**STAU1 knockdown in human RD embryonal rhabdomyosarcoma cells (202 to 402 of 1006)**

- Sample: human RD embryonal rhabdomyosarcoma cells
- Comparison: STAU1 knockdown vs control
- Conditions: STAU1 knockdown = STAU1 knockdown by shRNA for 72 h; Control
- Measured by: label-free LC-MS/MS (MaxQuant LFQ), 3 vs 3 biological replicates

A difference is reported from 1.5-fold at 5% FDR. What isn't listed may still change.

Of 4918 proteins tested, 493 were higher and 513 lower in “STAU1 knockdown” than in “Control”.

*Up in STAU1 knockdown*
- PFKL ATP-dependent 6-phosphofructokinase, liver type [P17858]: 2.6×, 3/3 agree
- PRDX2 Peroxiredoxin-2 [P32119]: 2.6×, 3/3 agree
- ARHGEF6 Rho guanine nucleotide exchange factor 6 [Q15052]: 2.6×, 3/3 agree
- TNPO3 Transportin-3 [Q9Y5L0]: 2.6×, 3/3 agree
- RAPH1 Ras-associated and pleckstrin homology domains-containing protein 1 [Q70E73]: 2.6×, 3/3 agree
- ZC3HAV1L Zinc finger CCCH-type antiviral protein 1-like [Q96H79]: 2.6×, 3/3 agree
- NOTCH3 Neurogenic locus notch homolog protein 3 [Q9UM47]: 2.6×, 3/3 agree
- CZIB CXXC motif containing zinc binding protein [Q9NWV4]: 2.5×, 3/3 agree
- WASL Actin nucleation-promoting factor WASL [O00401]: 2.5×, 3/3 agree
- GNG5 Guanine nucleotide-binding protein G(I)/G(S)/G(O) subunit gamma-5 [P63218]: 2.5×, 3/3 agree
- RAD50 DNA repair protein RAD50 [Q92878]: 2.5×, 3/3 agree
- NEK9 Serine/threonine-protein kinase Nek9 [Q8TD19]: 2.5×, 3/3 agree
- TTC4 Tetratricopeptide repeat protein 4 [O95801]: 2.5×, 3/3 agree
- NCK2 Cytoplasmic protein NCK2 [O43639]: 2.5×, 3/3 agree
- MYL1 Myosin light chain 1/3, skeletal muscle isoform [P05976]: 2.5×, 3/3 agree
- OSBPL9 Oxysterol-binding protein-related protein 9 [Q96SU4]: 2.5×, 3/3 agree
- CENPF Centromere protein F [P49454]: 2.5×, 3/3 agree
- YKT6 Synaptobrevin homolog YKT6 [O15498]: 2.5×, 3/3 agree
- BROX BRO1 domain-containing protein BROX [Q5VW32]: 2.5×, 3/3 agree
- PMVK Phosphomevalonate kinase [Q15126]: 2.4×, 3/3 agree
- GNPNAT1 Glucosamine 6-phosphate N-acetyltransferase [Q96EK6]: 2.4×, 3/3 agree
- PPM1F Protein phosphatase 1F [P49593]: 2.4×, 3/3 agree
- COMMD3 COMM domain-containing protein 3 [Q9UBI1]: 2.4×, 3/3 agree
- NXN Nucleoredoxin [Q6DKJ4]: 2.4×, 3/3 agree
- BIRC6 Dual E2 ubiquitin-conjugating enzyme/E3 ubiquitin-protein ligase BIRC6 [Q9NR09]: 2.4×, 3/3 agree
- KLC1 Kinesin light chain 1 [Q07866]: 2.4×, 3/3 agree
- THOP1 Thimet oligopeptidase [P52888]: 2.4×, 3/3 agree
- NUF2 Kinetochore protein Nuf2 [Q9BZD4]: 2.4×, 3/3 agree
- NASP Nuclear autoantigenic sperm protein [P49321]: 2.4×, 3/3 agree
- DNAJB4 DnaJ homolog subfamily B member 4 [Q9UDY4]: 2.3×, 3/3 agree
- THNSL1 Threonine synthase-like 1 [Q8IYQ7]: 2.3×, 3/3 agree
- ARHGEF7 Rho guanine nucleotide exchange factor 7 [Q14155]: 2.3×, 3/3 agree
- CIP2A Protein CIP2A [Q8TCG1]: 2.3×, 3/3 agree
- STEAP3 Metalloreductase STEAP3 [Q658P3]: 2.3×, 3/3 agree
- UBR4 E3 ubiquitin-protein ligase UBR4 [Q5T4S7]: 2.3×, 3/3 agree
- ZC2HC1A Zinc finger C2HC domain-containing protein 1A [Q96GY0]: 2.3×, 3/3 agree
- DCAKD Dephospho-CoA kinase domain-containing protein [Q8WVC6]: 2.3×, 3/3 agree
- ENO2 Gamma-enolase [P09104]: 2.3×, 3/3 agree
- NSUN5 28S rRNA (cytosine-C(5))-methyltransferase [Q96P11]: 2.3×, 3/3 agree
- FARP2 FERM, ARHGEF and pleckstrin domain-containing protein 2 [O94887]: 2.3×, 3/3 agree
- PSPH Phosphoserine phosphatase [P78330]: 2.3×, 3/3 agree
- DBI Acyl-CoA-binding protein [P07108]: 2.3×, 3/3 agree
- WDHD1 WD repeat and HMG-box DNA-binding protein 1 [O75717]: 2.3×, 3/3 agree
- TRIP6 Thyroid receptor-interacting protein 6 [Q15654]: 2.3×, 3/3 agree
- NFIC Nuclear factor 1 C-type [P08651]: 2.3×, 3/3 agree
- SCRN1 Secernin-1 [Q12765]: 2.3×, 3/3 agree
- PPP4R1 Serine/threonine-protein phosphatase 4 regulatory subunit 1 [Q8TF05]: 2.3×, 3/3 agree
- LGALS1 Galectin-1 [P09382]: 2.3×, 3/3 agree
- TES Testin [Q9UGI8]: 2.2×, 3/3 agree
- ITPA Inosine triphosphate pyrophosphatase [Q9BY32]: 2.2×, 3/3 agree
- PGLS 6-phosphogluconolactonase [O95336]: 2.2×, 3/3 agree
- SERPINB8 Serpin B8 [P50452]: 2.2×, 3/3 agree
- CHCHD5 Coiled-coil-helix-coiled-coil-helix domain-containing protein 5 [Q9BSY4]: 2.2×, 3/3 agree
- NCAPD2 Condensin complex subunit 1 [Q15021]: 2.2×, 3/3 agree
- AGAP1 Arf-GAP with GTPase, ANK repeat and PH domain-containing protein 1 [Q9UPQ3]: 2.2×, 3/3 agree
- ANK2 Ankyrin-2 [Q01484]: 2.2×, 3/3 agree
- NT5C3A Cytosolic 5'-nucleotidase 3A [Q9H0P0]: 2.2×, 3/3 agree
- GBE1 1,4-alpha-glucan-branching enzyme [Q04446]: 2.2×, 3/3 agree
- USP9X/USP9Y Ubiquitin carboxyl-terminal hydrolase 9X [Q93008]: 2.2×, 3/3 agree
- AIP AH receptor-interacting protein [O00170]: 2.2×, 3/3 agree
- ANKFY1 Rabankyrin-5 [Q9P2R3]: 2.2×, 3/3 agree
- UAP1L1 UDP-N-acetylhexosamine pyrophosphorylase-like protein 1 [Q3KQV9]: 2.2×, 3/3 agree
- NCAPH Condensin complex subunit 2 [Q15003]: 2.2×, 3/3 agree
- KEAP1 Kelch-like ECH-associated protein 1 [Q14145]: 2.2×, 3/3 agree
- REPIN1 DNA-binding protein REPIN1 [Q9BWE0]: 2.2×, 3/3 agree
- SIRT2 NAD-dependent protein deacetylase sirtuin-2 [Q8IXJ6]: 2.2×, 3/3 agree
- PATL1 Protein PAT1 homolog 1 [Q86TB9]: 2.2×, 3/3 agree
- COPG2 Coatomer subunit gamma-2 [Q9UBF2]: 2.2×, 3/3 agree
- DCUN1D1 DCN1-like protein 1 [Q96GG9]: 2.2×, 3/3 agree
- SEPHS1 Selenide, water dikinase 1 [P49903]: 2.2×, 3/3 agree
- CDK5 Cyclin-dependent kinase 5 [Q00535]: 2.2×, 3/3 agree
- PUM2 Pumilio homolog 2 [Q8TB72]: 2.2×, 3/3 agree
- RAB18 Ras-related protein Rab-18 [Q9NP72]: 2.2×, 3/3 agree
- FKBP14 Peptidyl-prolyl cis-trans isomerase FKBP14 [Q9NWM8]: 2.2×, 3/3 agree
- SCLY Selenocysteine lyase [Q96I15]: 2.1×, 3/3 agree
- RNF40 E3 ubiquitin-protein ligase BRE1B [O75150]: 2.1×, 3/3 agree
- SMARCA2 SWI/SNF-related matrix-associated actin-dependent regulator of chromatin subfamily A member 2 [P51531]: 2.1×, 2/2 agree
- EFHD2 EF-hand domain-containing protein D2 [Q96C19]: 2.1×, 3/3 agree
- PTPN12 Tyrosine-protein phosphatase non-receptor type 12 [Q05209]: 2.1×, 3/3 agree
- DUSP3 Dual specificity protein phosphatase 3 [P51452]: 2.1×, 3/3 agree
- RFTN1 Raftlin [Q14699]: 2.1×, 3/3 agree
- GHDC GH3 domain-containing protein [Q8N2G8]: 2.1×, 3/3 agree
- KNL1 Outer kinetochore KNL1 complex subunit KNL1 [Q8NG31]: 2.1×, 3/3 agree
- SEPTIN6 Septin-6 [Q14141]: 2.1×, 3/3 agree
- INPPL1 Phosphatidylinositol 3,4,5-trisphosphate 5-phosphatase 2 [O15357]: 2.1×, 3/3 agree
- FKBP7 Peptidyl-prolyl cis-trans isomerase FKBP7 [Q9Y680]: 2.1×, 3/3 agree
- STAM Signal transducing adapter molecule 1 [Q92783]: 2.1×, 3/3 agree
- DHFR Dihydrofolate reductase [P00374]: 2.1×, 3/3 agree
- SRI Sorcin [P30626]: 2×, 3/3 agree
- RTF2 Replication termination factor 2 [Q9BY42]: 2×, 3/3 agree
- PMS1 PMS1 protein homolog 1 [P54277]: 2×, 3/3 agree
- PARD3 Partitioning defective 3 homolog [Q8TEW0]: 2×, 3/3 agree
- RNF20 E3 ubiquitin-protein ligase BRE1A [Q5VTR2]: 2×, 3/3 agree
- VPS50 Syndetin [Q96JG6]: 2×, 3/3 agree
- MTOR Serine/threonine-protein kinase mTOR [P42345]: 2×, 3/3 agree
- CAP2 Adenylyl cyclase-associated protein 2 [P40123]: 2×, 3/3 agree
- EIF4G3 Eukaryotic translation initiation factor 4 gamma 3 [O43432]: 2×, 3/3 agree
- HRC Sarcoplasmic reticulum histidine-rich calcium-binding protein [P23327]: 2×, 3/3 agree
- PGD 6-phosphogluconate dehydrogenase, decarboxylating [P52209]: 2×, 3/3 agree
- PUS7 Pseudouridylate synthase 7 homolog [Q96PZ0]: 2×, 3/3 agree
- STIM2 Stromal interaction molecule 2 [Q9P246]: 2×, 2/2 agree

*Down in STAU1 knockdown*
- TMSB4X Thymosin beta-4 [P62328]: 2.7×, 3/3 agree
- PFDN4 Prefoldin subunit 4 [Q9NQP4]: 2.6×, 2/2 agree
- SERPINE2 Glia-derived nexin [P07093]: 2.6×, 3/3 agree
- SAMHD1 Deoxynucleoside triphosphate triphosphohydrolase SAMHD1 [Q9Y3Z3]: 2.6×, 3/3 agree
- SP100 Nuclear autoantigen Sp-100 [P23497]: 2.6×, 3/3 agree
- TIMM23/TIMM23B Mitochondrial import inner membrane translocase subunit Tim23 [O14925]: 2.6×, 3/3 agree
- MYOF Myoferlin [Q9NZM1]: 2.6×, 3/3 agree
- ALDH1L2 Mitochondrial 10-formyltetrahydrofolate dehydrogenase [Q3SY69]: 2.6×, 3/3 agree
- GPT2 Alanine aminotransferase 2 [Q8TD30]: 2.6×, 3/3 agree
- NCEH1 Neutral cholesterol ester hydrolase 1 [Q6PIU2]: 2.6×, 3/3 agree
- ATAD1 Outer mitochondrial transmembrane helix translocase [Q8NBU5]: 2.6×, 3/3 agree
- OSBPL6 Oxysterol-binding protein-related protein 6 [Q9BZF3]: 2.6×, 3/3 agree
- TSPAN9 Tetraspanin-9 [O75954]: 2.6×, 3/3 agree
- ZFC3H1 Zinc finger C3H1 domain-containing protein [O60293]: 2.6×, 2/2 agree
- RBPMS RNA-binding protein with multiple splicing [Q93062]: 2.5×, 3/3 agree
- LAMB2 Laminin subunit beta-2 [P55268]: 2.5×, 3/3 agree
- GFM2 Ribosome-releasing factor 2, mitochondrial [Q969S9]: 2.5×, 3/3 agree
- PNP Purine nucleoside phosphorylase [P00491]: 2.5×, 3/3 agree
- SARDH Sarcosine dehydrogenase, mitochondrial [Q9UL12]: 2.5×, 3/3 agree
- MIA2 Melanoma inhibitory activity protein 2 [Q96PC5]: 2.5×, 2/2 agree
- PIK3C2A Phosphatidylinositol 4-phosphate 3-kinase C2 domain-containing subunit alpha [O00443]: 2.5×, 3/3 agree
- PARP14 Protein mono-ADP-ribosyltransferase PARP14 [Q460N5]: 2.4×, 3/3 agree
- GOLM1 Golgi membrane protein 1 [Q8NBJ4]: 2.4×, 3/3 agree
- NECTIN2 Nectin-2 [Q92692]: 2.4×, 3/3 agree
- ISCU Iron-sulfur cluster assembly enzyme ISCU [Q9H1K1]: 2.4×, 3/3 agree
- AK4 Adenylate kinase 4, mitochondrial [P27144]: 2.4×, 3/3 agree
- SYNM Synemin [O15061]: 2.4×, 3/3 agree
- GBP1 Guanylate-binding protein 1 [P32455]: 2.4×, 3/3 agree
- THBS3 Thrombospondin-3 [P49746]: 2.4×, 3/3 agree
- NCOR2 Nuclear receptor corepressor 2 [Q9Y618]: 2.4×, 3/3 agree
- URB2 Unhealthy ribosome biogenesis protein 2 homolog [Q14146]: 2.4×, 3/3 agree
- MFGE8 Lactadherin [Q08431]: 2.4×, 3/3 agree
- SLC12A4 Solute carrier family 12 member 4 [Q9UP95]: 2.4×, 3/3 agree
- ITM2B Integral membrane protein 2B [Q9Y287]: 2.3×, 3/3 agree
- MYO6 Unconventional myosin-VI [Q9UM54]: 2.3×, 3/3 agree
- SGCD Delta-sarcoglycan [Q92629]: 2.3×, 3/3 agree
- SCD Stearoyl-CoA desaturase [O00767]: 2.3×, 3/3 agree
- NAT14 Probable N-acetyltransferase 14 [Q8WUY8]: 2.3×, 3/3 agree
- NKRF NF-kappa-B-repressing factor [O15226]: 2.3×, 3/3 agree
- COL4A1 Collagen alpha-1(IV) chain [P02462]: 2.3×, 3/3 agree
- IMPA1 Inositol monophosphatase 1 [P29218]: 2.3×, 3/3 agree
- ACAD11 Acyl-CoA dehydrogenase family member 11 [Q709F0]: 2.3×, 3/3 agree
- COQ8A Atypical kinase COQ8A, mitochondrial [Q8NI60]: 2.3×, 3/3 agree
- CDK4 Cyclin-dependent kinase 4 [P11802]: 2.3×, 3/3 agree
- PDF Peptide deformylase, mitochondrial [Q9HBH1]: 2.3×, 3/3 agree
- DHX37 Probable ATP-dependent RNA helicase DHX37 [Q8IY37]: 2.3×, 3/3 agree
- NAPRT Nicotinate phosphoribosyltransferase [Q6XQN6]: 2.3×, 3/3 agree
- PML Protein PML [P29590]: 2.3×, 3/3 agree
- CNTNAP1 Contactin-associated protein 1 [P78357]: 2.3×, 3/3 agree
- ATP2B4 Plasma membrane calcium-transporting ATPase 4 [P23634]: 2.2×, 3/3 agree
- NDUFS6 NADH dehydrogenase [ubiquinone] iron-sulfur protein 6, mitochondrial [O75380]: 2.2×, 3/3 agree
- NOP53 Ribosome biogenesis protein NOP53 [Q9NZM5]: 2.2×, 3/3 agree
- ZNF22 Zinc finger protein 22 [P17026]: 2.2×, 3/3 agree
- ABCB10 ATP-binding cassette sub-family B member 10, mitochondrial [Q9NRK6]: 2.2×, 3/3 agree
- NSA2 Ribosome biogenesis protein NSA2 homolog [O95478]: 2.2×, 3/3 agree
- JUP Junction plakoglobin [P14923]: 2.2×, 3/3 agree
- SLC1A5 Neutral amino acid transporter B(0) [Q15758]: 2.2×, 3/3 agree
- NDUFB3 NADH dehydrogenase [ubiquinone] 1 beta subcomplex subunit 3 [O43676]: 2.2×, 2/2 agree
- NDUFAF3 NADH dehydrogenase [ubiquinone] 1 alpha subcomplex assembly factor 3 [Q9BU61]: 2.2×, 3/3 agree
- TAMM41 Phosphatidate cytidylyltransferase, mitochondrial [Q96BW9]: 2.2×, 3/3 agree
- GXYLT1 Glucoside xylosyltransferase 1 [Q4G148]: 2.2×, 3/3 agree
- MVP Major vault protein [Q14764]: 2.2×, 3/3 agree
- CDH13 Cadherin-13 [P55290]: 2.2×, 3/3 agree
- APOL2 Apolipoprotein L2 [Q9BQE5]: 2.2×, 3/3 agree
- DDX54 ATP-dependent RNA helicase DDX54 [Q8TDD1]: 2.2×, 3/3 agree
- ITGA4 Integrin alpha-4 [P13612]: 2.2×, 3/3 agree
- LRRC8A Volume-regulated anion channel subunit LRRC8A [Q8IWT6]: 2.2×, 3/3 agree
- UTP23 rRNA-processing protein UTP23 homolog [Q9BRU9]: 2.2×, 2/2 agree
- UQCC2 Ubiquinol-cytochrome c reductase complex assembly factor 2 [Q9BRT2]: 2.1×, 3/3 agree
- NLE1 Notchless protein homolog 1 [Q9NVX2]: 2.1×, 3/3 agree
- DDX28 Probable ATP-dependent RNA helicase DDX28 [Q9NUL7]: 2.1×, 3/3 agree
- MIPEP Mitochondrial intermediate peptidase [Q99797]: 2.1×, 3/3 agree
- VASP Vasodilator-stimulated phosphoprotein [P50552]: 2.1×, 3/3 agree
- BAG3 BAG family molecular chaperone regulator 3 [O95817]: 2.1×, 3/3 agree
- PI4K2A Phosphatidylinositol 4-kinase type 2-alpha [Q9BTU6]: 2.1×, 3/3 agree
- BACC1 BPTF-associated chromatin complex component 1 [Q8IXM2]: 2.1×, 3/3 agree
- ERAP1 Endoplasmic reticulum aminopeptidase 1 [Q9NZ08]: 2.1×, 3/3 agree
- OAT Ornithine aminotransferase, mitochondrial [P04181]: 2.1×, 3/3 agree
- CPD Carboxypeptidase D [O75976]: 2.1×, 3/3 agree
- GAGE12F/GAGE12I/GAGE12G/… G antigen 12F [P0CL80]: 2.1×, 3/3 agree
- PTGR3 Prostaglandin reductase 3 [Q8N4Q0]: 2.1×, 3/3 agree
- EXTL3 Exostosin-like 3 [O43909]: 2.1×, 3/3 agree
- MSMO1 Methylsterol monooxygenase 1 [Q15800]: 2.1×, 3/3 agree
- HARS2 Histidine--tRNA ligase, mitochondrial [P49590]: 2.1×, 3/3 agree
- PLCG2 1-phosphatidylinositol 4,5-bisphosphate phosphodiesterase gamma-2 [P16885]: 2.1×, 3/3 agree
- CPNE7 Copine-7 [Q9UBL6]: 2.1×, 3/3 agree
- COQ9 Ubiquinone biosynthesis protein COQ9, mitochondrial [O75208]: 2.1×, 3/3 agree
- ARHGEF40 Rho guanine nucleotide exchange factor 40 [Q8TER5]: 2.1×, 3/3 agree
- PVR Poliovirus receptor [P15151]: 2×, 3/3 agree
- GALNT2 Polypeptide N-acetylgalactosaminyltransferase 2 [Q10471]: 2×, 3/3 agree
- NOL8 Nucleolar protein 8 [Q76FK4]: 2×, 3/3 agree
- PNPLA6 Patatin-like phospholipase domain-containing protein 6 [Q8IY17]: 2×, 3/3 agree
- MICU1 Calcium uptake protein 1, mitochondrial [Q9BPX6]: 2×, 3/3 agree
- GLUL Glutamine synthetase [P15104]: 2×, 3/3 agree
- SLC38A2 Sodium-coupled neutral amino acid symporter 2 [Q96QD8]: 2×, 3/3 agree
- FCGRT IgG receptor FcRn large subunit p51 [P55899]: 2×, 3/3 agree
- SFXN1 Sideroflexin-1 [Q9H9B4]: 2×, 3/3 agree
- SGCE Epsilon-sarcoglycan [O43556]: 2×, 3/3 agree
- LAMC1 Laminin subunit gamma-1 [P11047]: 2×, 3/3 agree
- ACP6 Lysophosphatidic acid phosphatase type 6 [Q9NPH0]: 2×, 3/3 agree